Proteins co-purifying with the glucocorticoid receptor versus control IgG in chromatin immunoprecipitates from wild-type mouse embryonic fibroblasts (1 to 179 of 358)

The glucocorticoid receptor (GR, encoded by Nr3c1) is a ligand-activated nuclear receptor that binds glucocorticoid response elements in DNA to switch genes on or off. Sonicated chromatin from wild-type mouse embryonic fibroblasts was immunoprecipitated either with an anti-GR antibody or with a non-specific rabbit IgG, and the bound proteins were digested on the beads and measured by label-free mass spectrometry. Proteins recovered more strongly with the anti-GR antibody are candidate GR partners on chromatin.

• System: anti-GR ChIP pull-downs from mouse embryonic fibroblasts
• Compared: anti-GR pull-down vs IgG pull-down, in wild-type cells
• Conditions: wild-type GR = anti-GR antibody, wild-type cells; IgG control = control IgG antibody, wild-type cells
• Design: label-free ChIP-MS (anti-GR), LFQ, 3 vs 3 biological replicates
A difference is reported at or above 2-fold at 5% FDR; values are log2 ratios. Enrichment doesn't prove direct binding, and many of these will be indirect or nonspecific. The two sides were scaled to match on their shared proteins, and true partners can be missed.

Of 809 proteins tested, 358 were enriched.

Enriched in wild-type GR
• Nudt5 ADP-sugar pyrophosphatase [Q9JKX6]	+8.4, 3/3 agree
• Rabep1 Rab GTPase-binding effector protein 1 [O35551]	+7.8, 3/3 agree
• Pdlim7 PDZ and LIM domain protein 7 [Q3TJD7]	+7.1, 3/3 agree
• Kif2a Kinesin-like protein KIF2A [P28740]	+6.4, 3/3 agree
• Cttnbp2nl CTTNBP2 N-terminal-like protein [Q99LJ0]	+5.9, 3/3 agree
• Igf2bp1 Insulin-like growth factor 2 mRNA-binding protein 1 [O88477]	+5.7, 3/3 agree
• Igf2bp3 Insulin-like growth factor 2 mRNA-binding protein 3 [Q9CPN8]	+5.7, 3/3 agree
• Pgd 6-phosphogluconate dehydrogenase, decarboxylating [Q9DCD0]	+5.3, 3/3 agree
• Actn4 Alpha-actinin-4 [P57780]	+5.1, 3/3 agree
• Sqstm1 Sequestosome-1 [Q64337]	+5.0, 3/3 agree
• Igf2bp2 Insulin-like growth factor 2 mRNA-binding protein 2 [Q5SF07]	+4.9, 3/3 agree
• Mprip Myosin phosphatase Rho-interacting protein [P97434]	+4.9, 3/3 agree
• Palld Palladin [Q9ET54]	+4.6, 3/3 agree
• Mcm6 DNA replication licensing factor MCM6 [P97311]	+4.4, 3/3 agree
• Fhl2 Four and a half LIM domains protein 2 [O70433]	+4.4, 3/3 agree
• Actn1 F-actin cross-linking protein [A1BN54]	+4.3, 3/3 agree
• Esyt1 Extended synaptotagmin-1 [Q3U7R1]	+4.2, 3/3 agree
• Eif4b Eukaryotic translation initiation factor 4B [Q8BGD9]	+4.2, 3/3 agree
• Mcm7 DNA replication licensing factor MCM7 [Q61881]	+4.2, 3/3 agree
• Cat Catalase [P24270]	+4.1, 3/3 agree
• Fhl3 Four and a half LIM domains protein 3 [Q9R059]	+3.5, 3/3 agree
• Eif3a Eukaryotic translation initiation factor 3 subunit A [P23116]	+3.3, 3/3 agree
• Pdlim5 PDZ and LIM domain protein 5 [Q8CI51]	+3.2, 3/3 agree
• Ktn1 Kinectin [Q61595]	+3.2, 3/3 agree
• Eif4a1 Eukaryotic initiation factor 4A-I [P60843]	+3.0, 3/3 agree
• Nxf1 Nuclear RNA export factor 1 [Q99JX7]	+3.0, 3/3 agree
• Ppp1r12a Protein phosphatase 1 regulatory subunit 12A [Q9DBR7]	+3.0, 3/3 agree
• Parp9 Protein mono-ADP-ribosyltransferase PARP9 [Q8CAS9]	+3.0, 3/3 agree
• Dnaja2 DnaJ homolog subfamily A member 2 [Q9QYJ0]	+2.8, 3/3 agree
• Mcm2 DNA replication licensing factor MCM2 [P97310]	+2.8, 3/3 agree
• Filip1l Filamin A-interacting protein 1-like [Q6P6L0]	+2.7, 3/3 agree
• Mta2 Metastasis-associated protein MTA2 [Q9R190]	+2.7, 3/3 agree
• Hspg2 Basement membrane-specific heparan sulfate proteoglycan core protein [Q05793]	+2.6, 3/3 agree
• Celf1 CUGBP Elav-like family member 1 [P28659]	+2.6, 3/3 agree
• Erh Enhancer of rudimentary homolog [P84089]	+2.6, 3/3 agree
• Cnn3 Calponin-3 [Q9DAW9]	+2.5, 3/3 agree
• Lima1 LIM domain and actin-binding protein 1 [Q9ERG0]	+2.4, 3/3 agree
• Top2a DNA topoisomerase 2-alpha [Q01320]	+2.4, 3/3 agree
• Cct3 T-complex protein 1 subunit gamma [P80318]	+2.4, 3/3 agree
• Bub3 Mitotic checkpoint protein BUB3 [Q9WVA3]	+2.1, 3/3 agree
• Tax1bp1 Tax1-binding protein 1 homolog [Q3UKC1]	+2.1, 3/3 agree
• Ywhag 14-3-3 protein gamma [P61982]	+2.1, 3/3 agree
• Cnn2 Calponin-2 [Q08093]	+2.1, 3/3 agree
• Atp5f1b ATP synthase F(1) complex catalytic subunit beta, mitochondrial [P56480]	+2.1, 3/3 agree
• Fhl1 Four and a half LIM domains protein 1 [P97447]	+2.1, 3/3 agree
• Supt16h FACT complex subunit SPT16 [Q920B9]	+2.1, 3/3 agree
• Rbm39 RNA-binding protein 39 [Q8VH51]	+2.0, 3/3 agree
• Dnmt1 DNA (cytosine-5)-methyltransferase 1 [P13864]	+1.9, 3/3 agree
• Hsp90aa1 Heat shock protein HSP 90-alpha [P07901]	+1.9, 3/3 agree
• Cttn Src substrate cortactin [Q60598]	+1.9, 3/3 agree
• Syncrip Heterogeneous nuclear ribonucleoprotein Q [Q7TMK9]	+1.9, 3/3 agree
• Eif3b Eukaryotic translation initiation factor 3 subunit B [Q8JZQ9]	+1.9, 3/3 agree
• Hdac1 Histone deacetylase 1 [O09106]	+1.9, 3/3 agree
• Srsf1 Serine/arginine-rich splicing factor 1 [Q6PDM2]	+1.9, 3/3 agree
• Fubp3 Far upstream element (FUSE) binding protein 3 [A2AJ72]	+1.9, 3/3 agree
• U2af1 Splicing factor U2AF 35 kDa subunit [Q9D883]	+1.9, 3/3 agree
• Atxn2l Ataxin-2-like protein [Q7TQH0]	+1.8, 3/3 agree
• Ubap2l Ubiquitin-associated protein 2-like [Q80X50]	+1.8, 3/3 agree
• Zyx Zyxin [Q62523]	+1.7, 3/3 agree
• Stip1 Stress-induced-phosphoprotein 1 [Q60864]	+1.7, 3/3 agree
• Septin2 Septin-2 [P42208]	+1.7, 3/3 agree
• Cep170 Centrosomal protein of 170 kDa [Q6A065]	+1.7, 3/3 agree
• Lasp1 LIM and SH3 domain protein 1 [Q61792]	+1.7, 3/3 agree
• Ddx1 ATP-dependent RNA helicase DDX1 [Q91VR5]	+1.6, 3/3 agree
• Rbms1 RNA-binding motif, single-stranded-interacting protein 1 [Q91W59]	+1.6, 3/3 agree
• Sumo2 Small ubiquitin-related modifier 2 [P61957]	+1.6, 3/3 agree
• Ywhaz 14-3-3 protein zeta/delta [P63101]	+1.6, 3/3 agree
• Ywhaq 14-3-3 protein theta [P68254]	+1.5, 3/3 agree
• Esd S-formylglutathione hydrolase [Q9R0P3]	+1.5, 3/3 agree
• Tcea1 Transcription elongation factor A protein 1 [P10711]	+1.5, 3/3 agree
• Thrap3 Thyroid hormone receptor-associated protein 3 [Q569Z6]	+1.5, 3/3 agree
• Pfn1 Profilin-1 [P62962]	+1.5, 3/3 agree
• Nono Non-POU domain-containing octamer-binding protein [Q99K48]	+1.5, 3/3 agree
• Mki67 Proliferation marker protein Ki-67 [E9PVX6]	+1.5, 3/3 agree
• Rnh1 Ribonuclease inhibitor [Q91VI7]	+1.5, 3/3 agree
• Ncoa5 Nuclear receptor coactivator 5 [Q91W39]	+1.4, 3/3 agree
• Nme2 Nucleoside diphosphate kinase B [Q01768]	+1.4, 3/3 agree
• Eif3i Eukaryotic translation initiation factor 3 subunit I [Q9QZD9]	+1.4, 3/3 agree
• Upf1 Regulator of nonsense transcripts 1 [Q9EPU0]	+1.4, 3/3 agree
• Phldb2 Pleckstrin homology-like domain family B member 2 [Q8K1N2]	+1.3, 3/3 agree
• Luc7l3 Luc7-like protein 3 [Q5SUF2]	+1.3, 3/3 agree
• Vcl Vinculin [Q64727]	+1.3, 3/3 agree
• Cbx3 Chromobox protein homolog 3 [P23198]	+1.3, 3/3 agree
• Rpl36 Large ribosomal subunit protein eL36 [P47964]	+1.3, 3/3 agree
• Mccc2 Methylcrotonoyl-CoA carboxylase beta chain, mitochondrial [Q3ULD5]	+1.3, 3/3 agree
• Tra2b Transformer-2 protein homolog beta [P62996]	+1.3, 3/3 agree
• Pgk1 Phosphoglycerate kinase 1 [P09411]	+1.3, 3/3 agree
• Clic1 Chloride intracellular channel protein 1 [Q9Z1Q5]	+1.3, 3/3 agree
• Cnn1 Calponin-1 [Q08091]	+1.3, 3/3 agree

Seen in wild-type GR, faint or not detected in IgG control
• Trip12 E3 ubiquitin-protein ligase TRIP12 [G5E870]	3/3 replicates
• Msh2 DNA mismatch repair protein Msh2 [P43247]	3/3 replicates
• Msh6 DNA mismatch repair protein Msh6 [P54276]	3/3 replicates
• Nr3c1 Glucocorticoid receptor [P06537]	3/3 replicates
• Nup155 Nuclear pore complex protein Nup155 [Q99P88]	3/3 replicates
• Rabgef1 Rab5 GDP/GTP exchange factor [Q9JM13]	3/3 replicates
• Specc1 Cytospin-B [Q5SXY1]	3/3 replicates
• Cenpe Centromere-associated protein E [Q6RT24]	3/3 replicates
• Akap9 A-kinase anchor protein 9 [Q70FJ1]	3/3 replicates
• Rdx Radixin [P26043]	3/3 replicates
• Dgcr8 Microprocessor complex subunit DGCR8 [Q9EQM6]	3/3 replicates
• Sacs Sacsin [Q9JLC8]	3/3 replicates
• Wdhd1 WD repeat and HMG-box DNA-binding protein 1 [P59328]	3/3 replicates
• Pdlim1 PDZ and LIM domain protein 1 [O70400]	3/3 replicates
• Ppat Amidophosphoribosyltransferase [Q8CIH9]	3/3 replicates
• Rae1 mRNA export factor [Q8C570]	3/3 replicates
• Fxr2 RNA-binding protein FXR2 [Q9WVR4]	3/3 replicates
• Usp25 Ubiquitin carboxyl-terminal hydrolase 25 [P57080]	3/3 replicates
• Pafah1b1 Platelet-activating factor acetylhydrolase IB subunit beta [P63005]	3/3 replicates
• Soat1 Sterol O-acyltransferase 1 [Q61263]	3/3 replicates
• Abcb10 ATP-binding cassette sub-family B member 10, mitochondrial [Q9JI39]	3/3 replicates
• Kif2c Kinesin-like protein KIF2C [Q922S8]	3/3 replicates
• Sltm SAFB-like transcription modulator [Q8CH25]	3/3 replicates
• Ccdc88a Girdin [Q5SNZ0]	3/3 replicates
• Cth Cystathionine gamma-lyase [Q8VCN5]	3/3 replicates
• Pgp Glycerol-3-phosphate phosphatase [Q8CHP8]	3/3 replicates
• Senp3 Sentrin-specific protease 3 [Q9EP97]	3/3 replicates
• Ankrd17 Ankyrin repeat domain-containing protein 17 [Q99NH0]	3/3 replicates
• Phip PH-interacting protein [Q8VDD9]	3/3 replicates
• Tjp1 Tight junction protein 1 [P39447]	3/3 replicates
• Msh3 DNA mismatch repair protein Msh3 [P13705]	3/3 replicates
• Nup93 Nuclear pore complex protein Nup93 [Q8BJ71]	3/3 replicates
• Safb Scaffold attachment factor B1 [D3YXK2]	3/3 replicates
• Chd4 Chromodomain-helicase-DNA-binding protein 4 [Q6PDQ2]	3/3 replicates
• Strn3 Striatin-3 [Q9ERG2]	3/3 replicates
• Tsnax Translin-associated protein X [Q9QZE7]	3/3 replicates
• Trim33 E3 ubiquitin-protein ligase TRIM33 [Q99PP7]	3/3 replicates
• Csrp2 Cysteine and glycine-rich protein 2 [P97314]	3/3 replicates
• Pde4dip Myomegalin [Q80YT7]	3/3 replicates
• Son Protein SON [Q9QX47]	3/3 replicates
• Tsc2 Tuberin [Q7TT21]	3/3 replicates
• Synpo Synaptopodin [Q8CC35]	3/3 replicates
• Hint1 Adenosine 5'-monophosphoramidase HINT1 [P70349]	3/3 replicates
• Kpna4 Importin subunit alpha-3 [O35343]	3/3 replicates
• Akap1 A-kinase anchor protein 1, mitochondrial [O08715]	3/3 replicates
• Sf3b2 Splicing factor 3B subunit 2 [Q3UJB0]	3/3 replicates
• Rbbp7 Histone-binding protein RBBP7 [Q60973]	3/3 replicates
• Drosha Ribonuclease 3 [Q5HZJ0]	3/3 replicates
• Dnaja1 DnaJ homolog subfamily A member 1 [P63037]	3/3 replicates
• Mcm3 DNA replication licensing factor MCM3 [P25206]	3/3 replicates
• Trim3 Tripartite motif-containing protein 3 [Q9R1R2]	3/3 replicates
• Mcm4 DNA replication licensing factor MCM4 [P49717]	3/3 replicates
• Smarcad1 SWI/SNF-related matrix-associated actin-dependent regulator of chromatin subfamily A containing DEAD/H box 1 [Q04692]	3/3 replicates
• Tsc1 Hamartin [Q9EP53]	3/3 replicates
• Myl1/Myl3 Myosin light chain 1/3, skeletal muscle isoform [P05977]	3/3 replicates
• Esco2 N-acetyltransferase ESCO2 [Q8CIB9]	3/3 replicates
• Trim25 E3 ubiquitin/ISG15 ligase TRIM25 [Q61510]	3/3 replicates
• Strn Striatin [O55106]	3/3 replicates
• Pkd2 Polycystin-2 [O35245]	3/3 replicates
• Stat3 Signal transducer and activator of transcription 3 [P42227]	3/3 replicates
• Pon1 Serum paraoxonase/arylesterase 1 [P52430]	3/3 replicates
• Mcm5 DNA replication licensing factor MCM5 [P49718]	3/3 replicates
• Ostf1 Osteoclast-stimulating factor 1 [Q62422]	3/3 replicates
• Dis3 Exosome complex exonuclease RRP44 [Q9CSH3]	3/3 replicates
• Smarca4 SWI/SNF-related matrix-associated actin-dependent regulator of chromatin subfamily A member 4 [Q3TKT4]	3/3 replicates
• Kpnb1 Importin subunit beta-1 [P70168]	3/3 replicates
• Ddx3y ATP-dependent RNA helicase DDX3Y [Q62095]	3/3 replicates
• Ep300 Histone acetyltransferase p300 [B2RWS6]	3/3 replicates
• Pcna Proliferating cell nuclear antigen [P17918]	3/3 replicates
• Slc4a2 Anion exchange protein 2 [P13808]	3/3 replicates
• Zc3h10 Zinc finger CCCH domain-containing protein 10 [Q8R205]	3/3 replicates
• Ctnnd1 Catenin delta-1 [P30999]	3/3 replicates
• Tubb6 Tubulin beta-6 chain [Q922F4]	3/3 replicates
• Nup98 Nuclear pore complex protein Nup98-Nup96 [Q6PFD9]	3/3 replicates
• Tsn Translin [Q62348]	3/3 replicates
• Strn4 Striatin-4 [P58404]	3/3 replicates
• Micall2 MICAL-like protein 2 [Q3TN34]	3/3 replicates
• Pml Protein PML [Q60953]	3/3 replicates
• Itprid2 Protein ITPRID2 [Q922B9]	3/3 replicates
• Bicc1 Protein bicaudal C homolog 1 [Q99MQ1]	3/3 replicates
• Nup153 Nuclear pore complex protein Nup153 [E9Q3G8]	3/3 replicates
• Pdlim4 PDZ and LIM domain protein 4 [P70271]	3/3 replicates
• Glyr1 Cytokine-like nuclear factor N-PAC [Q922P9]	3/3 replicates
• Crebbp Histone lysine acetyltransferase CREBBP [P45481]	3/3 replicates
• Atp5f1e ATP synthase F(1) complex subunit epsilon, mitochondrial [P56382]	3/3 replicates
• Ampd2 AMP deaminase 2 [Q9DBT5]	3/3 replicates
• Eif4g1 Eukaryotic translation initiation factor 4 gamma 1 [Q6NZJ6]	3/3 replicates
• Snrpd2 Small nuclear ribonucleoprotein Sm D2 [P62317]	3/3 replicates
• Tbl1x F-box-like/WD repeat-containing protein TBL1X [Q9QXE7]	3/3 replicates
• Fblim1 Filamin-binding LIM protein 1 [Q71FD7]	3/3 replicates

GR itself was found only in the anti-GR precipitates, as were the mismatch-repair pair Msh2 and Msh6 and several transcription-related proteins such as Gtf2i and Smad1. Many of the most enriched proteins are actin-cytoskeleton components (alpha-actinins, palladin, PDZ-LIM and FHL proteins) and the three IGF2BP RNA-binding proteins. These are typical of cytoplasmic carry-over in a crude chromatin pull-down and should not be read as confirmed chromatin partners of GR.